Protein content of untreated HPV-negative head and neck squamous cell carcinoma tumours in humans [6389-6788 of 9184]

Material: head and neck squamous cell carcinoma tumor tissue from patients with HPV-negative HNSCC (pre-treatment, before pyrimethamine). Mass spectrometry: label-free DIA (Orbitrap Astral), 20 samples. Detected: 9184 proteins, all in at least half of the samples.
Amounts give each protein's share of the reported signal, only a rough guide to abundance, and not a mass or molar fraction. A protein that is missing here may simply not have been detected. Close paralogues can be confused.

rank	symbol	protein	share (ppm)	detected in
6389	ME3	NADP-dependent malic enzyme, mitochondrial	2.1	16/20
6390	PRMT9	Protein arginine N-methyltransferase 9	2.1	20/20
6391	MCEE	Methylmalonyl-CoA epimerase, mitochondrial	2.1	19/20
6392	SPAG1	Sperm-associated antigen 1	2.1	20/20
6393	TNFAIP6	Tumor necrosis factor-inducible gene 6 protein	2.1	20/20
6394	RHBDD2	Rhomboid domain-containing protein 2	2.1	20/20
6395	NGFR	Tumor necrosis factor receptor superfamily member 16	2.1	16/20
6396	GXYLT1	Glucoside xylosyltransferase 1	2.1	20/20
6397	PTGIS	Prostacyclin synthase	2.1	20/20
6398	CYP2C18	Cytochrome P450 2C18	2.1	17/20
6399	NLRP10	NACHT, LRR and PYD domains-containing protein 10	2.1	11/20
6400	LLGL2	LLGL scribble cell polarity complex component 2	2.1	20/20
6401	ALKBH4	Alpha-ketoglutarate-dependent dioxygenase alkB homolog 4	2.1	19/20
6402	KRT36	Keratin, type I cuticular Ha6	2.1	14/20
6403	AK6	Adenylate kinase isoenzyme 6	2.1	20/20
6404	GTF2H5	General transcription factor IIH subunit 5	2.1	20/20
6405	YIPF3	Protein YIPF3	2.1	19/20
6406	GAMT	Guanidinoacetate N-methyltransferase	2.1	19/20
6407	ITPRIP	Inositol 1,4,5-trisphosphate receptor-interacting protein	2.1	20/20
6408	CPEB3	Cytoplasmic polyadenylation element-binding protein 3	2.1	20/20
6409	OMA1	Metalloendopeptidase OMA1, mitochondrial	2.1	20/20
6410	GOLGA7B	Golgin subfamily A member 7B	2.1	20/20
6411	TRIM23	E3 ubiquitin-protein ligase TRIM23	2.1	13/20
6412	WIPI1	WD repeat domain phosphoinositide-interacting protein 1	2.1	20/20
6413	C17orf75	Protein Njmu-R1	2	20/20
6414	LDAF1	Lipid droplet assembly factor 1	2	12/20
6415	KDELR3	ER lumen protein-retaining receptor 3	2	20/20
6416	SOX21	Transcription factor SOX-21	2	19/20
6417	MRPL10	Large ribosomal subunit protein uL10m	2	20/20
6418	PIGU	GPI-anchor transamidase component PIGU	2	19/20
6419	PBX2	Pre-B-cell leukemia transcription factor 2	2	20/20
6420	EDRF1	Erythroid differentiation-related factor 1	2	20/20
6421	CLN6	Ceroid-lipofuscinosis neuronal protein 6	2	20/20
6422	ICMT	Protein-S-isoprenylcysteine O-methyltransferase	2	20/20
6423	NCKIPSD	NCK-interacting protein with SH3 domain	2	20/20
6424	FBXW5	F-box/WD repeat-containing protein 5	2	20/20
6425	LZTFL1	Leucine zipper transcription factor-like protein 1	2	20/20
6426	ALG1	Chitobiosyldiphosphodolichol beta-mannosyltransferase	2	20/20
6427	BLNK	B-cell linker protein	2	20/20
6428	MZT2A	Mitotic-spindle organizing protein 2A	2	18/20
6429	PRPF39	Pre-mRNA-processing factor 39	2	20/20
6430	HPS3	BLOC-2 complex member HPS3	2	19/20
6431	CHURC1	Protein Churchill	2	18/20
6432	SLBP	Histone RNA hairpin-binding protein	2	15/20
6433	CCDC51	Mitochondrial potassium channel	2	20/20
6434	CCNT2	Cyclin-T2	2	20/20
6435	LTV1	Protein LTV1 homolog	2	20/20
6436	CPT1B	Carnitine O-palmitoyltransferase 1, muscle isoform	2	17/20
6437	RFXANK	DNA-binding protein RFXANK	2	17/20
6438	SIPA1L3	Signal-induced proliferation-associated 1-like protein 3	2	19/20
6439	CHEK1	Serine/threonine-protein kinase Chk1	2	20/20
6440	LPCAT4	Lysophospholipid acyltransferase LPCAT4	2	20/20
6441	MAPKBP1	Mitogen-activated protein kinase-binding protein 1	2	20/20
6442	POLR3A	DNA-directed RNA polymerase III subunit RPC1	2	20/20
6443	ABHD6	Monoacylglycerol lipase ABHD6	2	20/20
6444	CGAS	Cyclic GMP-AMP synthase	2	20/20
6445	MTHFR	Methylenetetrahydrofolate reductase (NADPH)	2	19/20
6446	ITGA7	Integrin alpha-7	2	20/20
6447	HEATR5A	HEAT repeat-containing protein 5A	2	20/20
6448	SLC38A10	Solute carrier family 38 member 10	2	20/20
6449	GTF2H4	General transcription factor IIH subunit 4	2	20/20
6450	SPAST	Spastin	2	20/20
6451	MPEG1	Macrophage-expressed gene 1 protein	2	20/20
6452	USP13	Ubiquitin carboxyl-terminal hydrolase 13	2	16/20
6453	USP48	Ubiquitin carboxyl-terminal hydrolase 48	2	20/20
6454	PRKRIP1	PRKR-interacting protein 1	2	11/20
6455	VIPAS39	Spermatogenesis-defective protein 39 homolog	2	20/20
6456	PYHIN1	Pyrin and HIN domain-containing protein 1	2	20/20
6457	SLC31A1	High affinity copper uptake protein 1	2	20/20
6458	SZRD1	SUZ RNA-binding domain-containing	2	20/20
6459	RIN2	Ras and Rab interactor 2	2	19/20
6460	PDCL	Phosducin-like protein	2	18/20
6461	SH2D1A	SH2 domain-containing protein 1A	1.9	19/20
6462	ATG2A	Autophagy-related protein 2 homolog A	1.9	19/20
6463	TMEM237	Transmembrane protein 237	1.9	20/20
6464	SUOX	Sulfite oxidase, mitochondrial	1.9	20/20
6465	ZNF385A	Zinc finger protein 385A	1.9	20/20
6466	IRS1	Insulin receptor substrate 1	1.9	20/20
6467	FBXL8	F-box/LRR-repeat protein 8	1.9	20/20
6468	SFRP4	Secreted frizzled-related protein 4	1.9	16/20
6469	CEP104	Centrosomal protein of 104 kDa	1.9	14/20
6470	MPHOSPH6	M-phase phosphoprotein 6	1.9	20/20
6471	GULP1	PTB domain-containing engulfment adapter protein 1	1.9	16/20
6472	TRAPPC14	Trafficking protein particle complex subunit 14	1.9	20/20
6473	CXCL9	C-X-C motif chemokine 9	1.9	16/20
6474	APBB2	Amyloid beta precursor protein binding family B member 2	1.9	20/20
6475	TGFBR1	TGF-beta receptor type-1	1.9	19/20
6476	SMARCD1	SWI/SNF-related matrix-associated actin-dependent regulator of chromatin subfamily D member 1	1.9	20/20
6477	RGP1	RAB6A-GEF complex partner protein 2	1.9	19/20
6478	MPDZ	Multiple PDZ domain protein	1.9	12/20
6479	SIRT2	NAD-dependent protein deacetylase sirtuin-2	1.9	20/20
6480	GTF2H1	General transcription factor IIH subunit 1	1.9	20/20
6481	FAS	Tumor necrosis factor receptor superfamily member 6	1.9	20/20
6482	C11orf98	Uncharacterized protein C11orf98	1.9	19/20
6483	RSBN1	Lysine-specific demethylase 9	1.9	20/20
6484	KIFAP3	Kinesin-associated protein 3	1.9	20/20
6485	TSPAN15	Tetraspanin-15	1.9	19/20
6486	ACTN3	Alpha-actinin-3	1.9	12/20
6487	SMN1	Survival motor neuron protein	1.9	20/20
6488	UTP11	Probable U3 small nucleolar RNA-associated protein 11	1.9	20/20
6489	DHRS11	Dehydrogenase/reductase SDR family member 11	1.9	20/20
6490	MAN2B2	Epididymis-specific alpha-mannosidase	1.9	20/20
6491	ATG12	Ubiquitin-like protein ATG12	1.9	16/20
6492	SLC49A4	Solute carrier family 49 member 4	1.9	16/20
6493	RIN3	Ras and Rab interactor 3	1.9	20/20
6494	RRP7A	Ribosomal RNA-processing protein 7 homolog A	1.9	20/20
6495	ARL2BP	ADP-ribosylation factor-like protein 2-binding protein	1.9	20/20
6496	CHST14	Carbohydrate sulfotransferase 14	1.9	20/20
6497	PPIL2	RING-type E3 ubiquitin-protein ligase PPIL2	1.9	20/20
6498	RGS14	Regulator of G-protein signaling 14	1.9	20/20
6499	SLC25A32	Solute carrier family 25 member 32	1.9	20/20
6500	TYROBP	TYRO protein tyrosine kinase-binding protein	1.9	20/20
6501	ZNF516	Zinc finger protein 516	1.9	19/20
6502	USP22	Ubiquitin carboxyl-terminal hydrolase 22	1.9	20/20
6503	SLC27A2	Long-chain fatty acid transport protein 2	1.9	19/20
6504	CERCAM	Inactive glycosyltransferase 25 family member 3	1.9	19/20
6505	MST1	Hepatocyte growth factor-like protein	1.9	20/20
6506	SMARCA1	SWI/SNF-related matrix-associated actin-dependent regulator of chromatin subfamily A member 1	1.9	19/20
6507	TTC9	Tetratricopeptide repeat protein 9A	1.9	17/20
6508	AGAP2	Arf-GAP with GTPase, ANK repeat and PH domain-containing protein 2	1.9	20/20
6509	RFX5	DNA-binding protein RFX5	1.9	20/20
6510	GGA2	ADP-ribosylation factor-binding protein GGA2	1.9	20/20
6511	SCIN	Scinderin	1.8	20/20
6512	BPIFA2	BPI fold-containing family A member 2	1.8	18/20
6513	PCSK9	Proprotein convertase subtilisin/kexin type 9	1.8	15/20
6514	JUND	Transcription factor JunD	1.8	20/20
6515	UBE2T	Ubiquitin-conjugating enzyme E2 T	1.8	20/20
6516	AP5B1	AP-5 complex subunit beta-1	1.8	20/20
6517	CCDC120	Coiled-coil domain-containing protein 120	1.8	18/20
6518	CLIC6	Chloride intracellular channel protein 6	1.8	20/20
6519	RAPGEF6	Rap guanine nucleotide exchange factor 6	1.8	20/20
6520	RSAD2	S-adenosylmethionine-dependent nucleotide dehydratase RSAD2	1.8	17/20
6521	EDIL3	EGF-like repeat and discoidin I-like domain-containing protein 3	1.8	18/20
6522	SLC25A40	Mitochondrial glutathione transporter SLC25A40	1.8	20/20
6523	BTD	Biotinidase	1.8	19/20
6524	SLC44A2	Choline transporter-like protein 2	1.8	20/20
6525	UBXN2B	UBX domain-containing protein 2B	1.8	13/20
6526	TSPAN13	Tetraspanin-13	1.8	20/20
6527	NUDT16L1	Tudor-interacting repair regulator protein	1.8	20/20
6528	GLMN	Glomulin	1.8	20/20
6529	GTF2H3	General transcription factor IIH subunit 3	1.8	19/20
6530	DMAP1	DNA methyltransferase 1-associated protein 1	1.8	20/20
6531	MRM1	rRNA methyltransferase 1, mitochondrial	1.8	16/20
6532	ANKZF1	tRNA endonuclease ANKZF1	1.8	20/20
6533	TIMP3	Metalloproteinase inhibitor 3	1.8	19/20
6534	PLEKHA7	Pleckstrin homology domain-containing family A member 7	1.8	19/20
6535	PRAG1	Inactive tyrosine-protein kinase PRAG1	1.8	19/20
6536	NRDE2	Nuclear exosome regulator NRDE2	1.8	20/20
6537	SDR39U1	Epimerase family protein SDR39U1	1.8	17/20
6538	ELF1	ETS-related transcription factor Elf-1	1.8	20/20
6539	DMAC2L	ATP synthase subunit s, mitochondrial	1.8	20/20
6540	PALS2	Protein PALS2	1.8	18/20
6541	PEAK1	Inactive tyrosine-protein kinase PEAK1	1.8	20/20
6542	ANKRD13D	Ankyrin repeat domain-containing protein 13D	1.8	20/20
6543	BRPF1	Peregrin	1.8	19/20
6544	EPHA1	Ephrin type-A receptor 1	1.8	19/20
6545	GTF3C3	General transcription factor 3C polypeptide 3	1.8	20/20
6546	TRPV2	Transient receptor potential cation channel subfamily V member 2	1.8	20/20
6547	MED29	Mediator of RNA polymerase II transcription subunit 29	1.8	20/20
6548	SGCB	Beta-sarcoglycan	1.8	18/20
6549	CDK7	Cyclin-dependent kinase 7	1.8	20/20
6550	FCSK	L-fucose kinase	1.8	19/20
6551	TOP3B	DNA topoisomerase 3-beta-1	1.8	20/20
6552	CCL18	C-C motif chemokine 18	1.8	20/20
6553	CD101	Immunoglobulin superfamily member 2	1.8	20/20
6554	ZBTB8OS	Protein archease	1.8	20/20
6555	RPS6KA2	Ribosomal protein S6 kinase alpha-2	1.8	20/20
6556	POP7	Ribonuclease P protein subunit p20	1.8	17/20
6557	CEP55	Centrosomal protein of 55 kDa	1.8	20/20
6558	SS18	Protein SSXT	1.7	19/20
6559	HOMER2	Homer protein homolog 2	1.7	17/20
6560	KANK4	KN motif and ankyrin repeat domain-containing protein 4	1.7	17/20
6561	SLC12A7	Solute carrier family 12 member 7	1.7	20/20
6562	TFAP2C	Transcription factor AP-2 gamma	1.7	18/20
6563	NTHL1	Endonuclease III-like protein 1	1.7	18/20
6564	TTC19	Tetratricopeptide repeat protein 19, mitochondrial	1.7	20/20
6565	SFRP1	Secreted frizzled-related protein 1	1.7	18/20
6566	PHACTR2	Phosphatase and actin regulator 2	1.7	20/20
6567	DENND4B	DENN domain-containing protein 4B	1.7	20/20
6568	CEP131	Centrosomal protein of 131 kDa	1.7	20/20
6569	OLFML2B	Olfactomedin-like protein 2B	1.7	20/20
6570	KLRG2	Killer cell lectin-like receptor subfamily G member 2	1.7	17/20
6571	BLTP3A	Bridge-like lipid transfer protein family member 3A	1.7	19/20
6572	FAM76B	Protein FAM76B	1.7	20/20
6573	PTAR1	Protein prenyltransferase alpha subunit repeat-containing protein 1	1.7	19/20
6574	PEX1	Peroxisomal ATPase PEX1	1.7	20/20
6575	ATG14	Beclin 1-associated autophagy-related key regulator	1.7	20/20
6576	TMEM168	Transmembrane protein 168	1.7	20/20
6577	UTP23	rRNA-processing protein UTP23 homolog	1.7	16/20
6578	RPS4Y2	Small ribosomal subunit protein eS4, Y isoform 2	1.7	15/20
6579	CSNK1G3	Casein kinase I isoform gamma-3	1.7	20/20
6580	DOK1	Docking protein 1	1.7	20/20
6581	DAPK1	Death-associated protein kinase 1	1.7	19/20
6582	LYSMD2	LysM and putative peptidoglycan-binding domain-containing protein 2	1.7	19/20
6583	GPR15LG	Protein GPR15LG	1.7	15/20
6584	ADAP2	Arf-GAP with dual PH domain-containing protein 2	1.7	11/20
6585	PADI3	Protein-arginine deiminase type-3	1.7	18/20
6586	PKIG	cAMP-dependent protein kinase inhibitor gamma	1.7	18/20
6587	PTPN18	Tyrosine-protein phosphatase non-receptor type 18	1.7	20/20
6588	POLR1E	DNA-directed RNA polymerase I subunit RPA49	1.7	20/20
6589	C2orf49	Ashwin	1.7	20/20
6590	PRR14	Proline-rich protein 14	1.7	20/20
6591	MAP4K3	Mitogen-activated protein kinase kinase kinase kinase 3	1.7	19/20
6592	ALG10	Dol-P-Glc:Glc(2)Man(9)GlcNAc(2)-PP-Dol alpha-1,2-glucosyltransferase	1.7	19/20
6593	LIPE	Hormone-sensitive lipase	1.7	17/20
6594	SLC15A4	Solute carrier family 15 member 4	1.7	20/20
6595	HMGA2	High mobility group protein HMGI-C	1.7	20/20
6596	ZBP1	Z-DNA-binding protein 1	1.7	17/20
6597	AKAP11	A-kinase anchor protein 11	1.7	20/20
6598	PMF1	Polyamine-modulated factor 1	1.7	19/20
6599	TFEB	Transcription factor EB	1.7	20/20
6600	ICE1	Little elongation complex subunit 1	1.7	15/20
6601	MED30	Mediator of RNA polymerase II transcription subunit 30	1.7	20/20
6602	GJB6	Gap junction beta-6 protein	1.7	19/20
6603	TTPAL	Alpha-tocopherol transfer protein-like	1.7	19/20
6604	ZBTB1	Zinc finger and BTB domain-containing protein 1	1.7	20/20
6605	RRP8	Ribosomal RNA-processing protein 8	1.7	20/20
6606	CA6	Carbonic anhydrase 6	1.7	14/20
6607	FNBP4	Formin-binding protein 4	1.7	20/20
6608	RAB7B	Ras-related protein Rab-7b	1.7	20/20
6609	TMEM115	Transmembrane protein 115	1.7	20/20
6610	PROSER2	Proline and serine-rich protein 2	1.7	20/20
6611	SLC5A1	Sodium/glucose cotransporter 1	1.7	18/20
6612	ATP6V1C2	V-type proton ATPase subunit C 2	1.7	14/20
6613	DMAC2	Distal membrane-arm assembly complex protein 2	1.7	18/20
6614	RPF1	Ribosome production factor 1	1.7	20/20
6615	CD1A	T-cell surface glycoprotein CD1a	1.7	18/20
6616	VPS13A	Intermembrane lipid transfer protein VPS13A	1.7	20/20
6617	SSBP4	Single-stranded DNA-binding protein 4	1.7	20/20
6618	SIDT2	SID1 transmembrane family member 2	1.7	20/20
6619	CADM4	Cell adhesion molecule 4	1.7	18/20
6620	MAP2K7	Dual specificity mitogen-activated protein kinase kinase 7	1.7	20/20
6621	MED28	Mediator of RNA polymerase II transcription subunit 28	1.7	19/20
6622	FAM234A	Protein FAM234A	1.7	19/20
6623	AUH	Methylglutaconyl-CoA hydratase, mitochondrial	1.7	20/20
6624	FAAH	Fatty-acid amide hydrolase 1	1.7	19/20
6625	FHIP2A	FHF complex subunit HOOK interacting protein 2A	1.7	20/20
6626	RIOX1	Ribosomal oxygenase 1	1.6	20/20
6627	DIPK2A	Divergent protein kinase domain 2A	1.6	20/20
6628	WDR7	WD repeat-containing protein 7	1.6	20/20
6629	PRTFDC1	Phosphoribosyltransferase domain-containing protein 1	1.6	20/20
6630	ZNHIT2	Zinc finger HIT domain-containing protein 2	1.6	19/20
6631	TNFRSF18	Tumor necrosis factor receptor superfamily member 18	1.6	19/20
6632	SPRR5	Small proline-rich protein 5	1.6	15/20
6633	MTIF2	Translation initiation factor IF-2, mitochondrial	1.6	20/20
6634	RNF169	E3 ubiquitin-protein ligase RNF169	1.6	20/20
6635	USP20	Ubiquitin carboxyl-terminal hydrolase 20	1.6	19/20
6636	STRADA	STE20-related kinase adapter protein alpha	1.6	17/20
6637	MCUB	Calcium uniporter regulatory subunit MCUb, mitochondrial	1.6	17/20
6638	CELSR2	Cadherin EGF LAG seven-pass G-type receptor 2	1.6	20/20
6639	ZNF511	Zinc finger protein 511	1.6	16/20
6640	TARBP1	tRNA (guanosine(18)-2'-O)-methyltransferase TARBP1	1.6	20/20
6641	DPY19L3	Protein C-mannosyl-transferase DPY19L3	1.6	19/20
6642	IKZF3	Zinc finger protein Aiolos	1.6	18/20
6643	CPM	Carboxypeptidase M	1.6	20/20
6644	PINX1	PIN2/TERF1-interacting telomerase inhibitor 1	1.6	19/20
6645	CEP85	Centrosomal protein of 85 kDa	1.6	19/20
6646	ANAPC4	Anaphase-promoting complex subunit 4	1.6	20/20
6647	DGKZ	Diacylglycerol kinase zeta	1.6	20/20
6648	CTDSP1	Carboxy-terminal domain RNA polymerase II polypeptide A small phosphatase 1	1.6	20/20
6649	SFT2D3	Vesicle transport protein SFT2C	1.6	20/20
6650	ZC3H13	Zinc finger CCCH domain-containing protein 13	1.6	20/20
6651	STK17A	Serine/threonine-protein kinase 17A	1.6	20/20
6652	TBC1D17	TBC1 domain family member 17	1.6	20/20
6653	DUOXA1	Dual oxidase maturation factor 1	1.6	20/20
6654	NCALD	Neurocalcin-delta	1.6	17/20
6655	EHMT2	Histone-lysine N-methyltransferase EHMT2	1.6	20/20
6656	CCNY	Cyclin-Y	1.6	20/20
6657	VPS72	Vacuolar protein sorting-associated protein 72 homolog	1.6	19/20
6658	RAB6D	Ras-related protein Rab-6D	1.6	19/20
6659	CARD14	Caspase recruitment domain-containing protein 14	1.6	19/20
6660	UNC45B	Protein unc-45 homolog B	1.6	10/20
6661	ZFAND2B	AN1-type zinc finger protein 2B	1.6	20/20
6662	SNTA1	Alpha-1-syntrophin	1.6	13/20
6663	ARHGEF37	Rho guanine nucleotide exchange factor 37	1.6	19/20
6664	RANBP10	Ran-binding protein 10	1.6	20/20
6665	PRSS27	Serine protease 27	1.6	15/20
6666	UTP6	U3 small nucleolar RNA-associated protein 6 homolog	1.6	20/20
6667	SDC2	Syndecan-2	1.6	20/20
6668	SEC22A	Vesicle-trafficking protein SEC22a	1.6	19/20
6669	FZD1	Frizzled-1	1.6	19/20
6670	AHR	Aryl hydrocarbon receptor	1.6	20/20
6671	TVP23C	Golgi apparatus membrane protein TVP23 homolog C	1.6	20/20
6672	NELFCD	Negative elongation factor C/D	1.6	20/20
6673	CSF1R	Macrophage colony-stimulating factor 1 receptor	1.6	20/20
6674	TRB	T cell receptor beta chain MC.7.G5	1.6	20/20
6675	CARMIL2	Capping protein, Arp2/3 and myosin-I linker protein 2	1.6	14/20
6676	NOL8	Nucleolar protein 8	1.6	20/20
6677	SIRT3	NAD-dependent protein deacetylase sirtuin-3, mitochondrial	1.6	20/20
6678	JMJD1C	Probable JmjC domain-containing histone demethylation protein 2C	1.6	20/20
6679	DLG3	Disks large homolog 3	1.6	19/20
6680	UGGT2	UDP-glucose:glycoprotein glucosyltransferase 2	1.6	20/20
6681	WDR46	WD repeat-containing protein 46	1.6	20/20
6682	RBP5	Retinol-binding protein 5	1.6	13/20
6683	LRWD1	Leucine-rich repeat and WD repeat-containing protein 1	1.6	20/20
6684	SLC6A14	Sodium- and chloride-dependent neutral and basic amino acid transporter B(0+)	1.6	17/20
6685	JPH1	Junctophilin-1	1.6	16/20
6686	SP3	Transcription factor Sp3	1.6	20/20
6687	IFITM2	Interferon-induced transmembrane protein 2	1.6	20/20
6688	EHBP1	EH domain-binding protein 1	1.6	20/20
6689	ACAD10	Acyl-CoA dehydrogenase family member 10	1.6	20/20
6690	XDH	Xanthine dehydrogenase/oxidase	1.6	18/20
6691	ITFG2	KICSTOR complex protein ITFG2	1.5	20/20
6692	PBK	Lymphokine-activated killer T-cell-originated protein kinase	1.5	19/20
6693	CRISPLD2	Cysteine-rich secretory protein LCCL domain-containing 2	1.5	20/20
6694	NFKBIA	NF-kappa-B inhibitor alpha	1.5	18/20
6695	ERCC4	DNA repair endonuclease XPF	1.5	20/20
6696	PTPN9	Tyrosine-protein phosphatase non-receptor type 9	1.5	20/20
6697	PLEKHM2	Pleckstrin homology domain-containing family M member 2	1.5	20/20
6698	UPRT	Uracil phosphoribosyltransferase homolog	1.5	19/20
6699	EXOSC5	Exosome complex component RRP46	1.5	20/20
6700	URB2	Unhealthy ribosome biogenesis protein 2 homolog	1.5	20/20
6701	HPS5	BLOC-2 complex member HPS5	1.5	20/20
6702	SKAP2	Src kinase-associated phosphoprotein 2	1.5	20/20
6703	PCBD2	Pterin-4-alpha-carbinolamine dehydratase 2	1.5	20/20
6704	WRAP53	Telomerase Cajal body protein 1	1.5	17/20
6705	TAF2	Transcription initiation factor TFIID subunit 2	1.5	20/20
6706	COQ10B	Coenzyme Q-binding protein COQ10 homolog B, mitochondrial	1.5	20/20
6707	GPCPD1	Glycerophosphocholine phosphodiesterase GPCPD1	1.5	20/20
6708	CBLB	E3 ubiquitin-protein ligase CBL-B	1.5	20/20
6709	SRD5A3	Polyprenal reductase	1.5	18/20
6710	PPP2R2C	Serine/threonine-protein phosphatase 2A 55 kDa regulatory subunit B gamma isoform	1.5	17/20
6711	TIMM17B	Mitochondrial import inner membrane translocase subunit Tim17-B	1.5	20/20
6712	NDC80	Kinetochore protein NDC80 homolog	1.5	18/20
6713	MOCOS	Molybdenum cofactor sulfurase	1.5	19/20
6714	REEP6	Receptor expression-enhancing protein 6	1.5	20/20
6715	HHATL	Protein-cysteine N-palmitoyltransferase HHAT-like protein	1.5	16/20
6716	MAPT	Microtubule-associated protein tau	1.5	17/20
6717	SMDT1	Essential MCU regulator, mitochondrial	1.5	19/20
6718	SLC35E1	Solute carrier family 35 member E1	1.5	20/20
6719	ALOX15	Polyunsaturated fatty acid lipoxygenase ALOX15	1.5	20/20
6720	TMEM65	Transmembrane protein 65	1.5	20/20
6721	NSMAF	Protein FAN	1.5	20/20
6722	MTFR1L	Mitochondrial fission regulator 1-like	1.5	20/20
6723	SESTD1	SEC14 domain and spectrin repeat-containing protein 1	1.5	18/20
6724	MLIP	Muscular LMNA-interacting protein	1.5	11/20
6725	INTS6L	Integrator complex subunit 6-like	1.5	19/20
6726	MIOS	GATOR2 complex protein MIOS	1.5	20/20
6727	PLA2G2A	Phospholipase A2, membrane associated	1.5	15/20
6728	HAUS2	HAUS augmin-like complex subunit 2	1.5	18/20
6729	ZHX2	Zinc fingers and homeoboxes protein 2	1.5	20/20
6730	STX3	Syntaxin-3	1.5	20/20
6731	CHST3	Carbohydrate sulfotransferase 3	1.5	19/20
6732	HPS4	BLOC-3 complex member HPS4	1.5	20/20
6733	SLC25A16	Solute carrier family 25 member 16	1.5	14/20
6734	CPSF4	Cleavage and polyadenylation specificity factor subunit 4	1.5	20/20
6735	NDEL1	Nuclear distribution protein nudE-like 1	1.5	20/20
6736	ZYG11B	Protein zyg-11 homolog B	1.5	20/20
6737	ZNF593	Zinc finger protein 593	1.5	12/20
6738	EMC6	ER membrane protein complex subunit 6	1.5	20/20
6739	SIRT5	NAD-dependent protein deacylase sirtuin-5, mitochondrial	1.5	20/20
6740	C14orf119	Uncharacterized protein C14orf119	1.5	18/20
6741	AURKB	Aurora kinase B	1.5	20/20
6742	TCF12	Transcription factor 12	1.5	20/20
6743	FETUB	Fetuin-B	1.5	20/20
6744	MPP7	MAGUK p55 subfamily member 7	1.5	20/20
6745	LRRC8D	Volume-regulated anion channel subunit LRRC8D	1.5	20/20
6746	NOM1	Nucleolar MIF4G domain-containing protein 1	1.4	20/20
6747	RACGAP1	Rac GTPase-activating protein 1	1.4	20/20
6748	ABCA1	Phospholipid-transporting ATPase ABCA1	1.4	20/20
6749	XYLB	Xylulose kinase	1.4	19/20
6750	RBM19	Probable RNA-binding protein 19	1.4	20/20
6751	TBC1D10A	TBC1 domain family member 10A	1.4	20/20
6752	CIMAP1B	Ciliary microtubule associated protein 1B	1.4	16/20
6753	ARHGEF17	Rho guanine nucleotide exchange factor 17	1.4	20/20
6754	POLR3D	DNA-directed RNA polymerase III subunit RPC4	1.4	20/20
6755	CEP250	Centrosome-associated protein CEP250	1.4	20/20
6756	RAPGEF1	Rap guanine nucleotide exchange factor 1	1.4	20/20
6757	KIFC3	Kinesin-like protein KIFC3	1.4	19/20
6758	NLRC4	NLR family CARD domain-containing protein 4	1.4	20/20
6759	KIF23	Kinesin-like protein KIF23	1.4	20/20
6760	CR1	Complement receptor type 1	1.4	20/20
6761	RRP15	RRP15-like protein	1.4	20/20
6762	CNRIP1	CB1 cannabinoid receptor-interacting protein 1	1.4	20/20
6763	ITGB8	Integrin beta-8	1.4	20/20
6764	TRMT61B	tRNA (adenine(58)-N(1))-methyltransferase, mitochondrial	1.4	20/20
6765	IGHV2-5	Immunoglobulin heavy variable 2-5	1.4	18/20
6766	HS2ST1	Heparan sulfate 2-O-sulfotransferase 1	1.4	20/20
6767	CHMP7	Charged multivesicular body protein 7	1.4	20/20
6768	XPC	DNA repair protein complementing XP-C cells	1.4	20/20
6769	MAP3K4	Mitogen-activated protein kinase kinase kinase 4	1.4	20/20
6770	HAX1	HCLS1-associated protein X-1	1.4	20/20
6771	DHRS3	Short-chain dehydrogenase/reductase 3	1.4	19/20
6772	MBOAT1	Membrane-bound glycerophospholipid O-acyltransferase 1	1.4	18/20
6773	SERPINA10	Protein Z-dependent protease inhibitor	1.4	20/20
6774	ANKRD2	Ankyrin repeat domain-containing protein 2	1.4	11/20
6775	GAS6	Growth arrest-specific protein 6	1.4	20/20
6776	OCRL	Inositol polyphosphate 5-phosphatase OCRL	1.4	20/20
6777	NVL	Nuclear valosin-containing protein-like	1.4	20/20
6778	RETREG2	Reticulophagy regulator 2	1.4	20/20
6779	GIMAP2	GTPase IMAP family member 2	1.4	20/20
6780	HMG20B	SWI/SNF-related matrix-associated actin-dependent regulator of chromatin subfamily E member 1-related	1.4	15/20
6781	SFXN4	Sideroflexin-4	1.4	20/20
6782	UPK3BL1/UPK3BL2	Uroplakin-3b-like protein 1	1.4	20/20
6783	SFXN2	Sideroflexin-2	1.4	20/20
6784	IGKV1D-16	Immunoglobulin kappa variable 1D-16	1.4	20/20
6785	DCUN1D4	DCN1-like protein 4	1.4	20/20
6786	SAMD4A	Protein Smaug homolog 1	1.4	19/20
6787	EXT2	Exostosin-2	1.4	19/20
6788	ZER1	Protein zer-1 homolog	1.4	19/20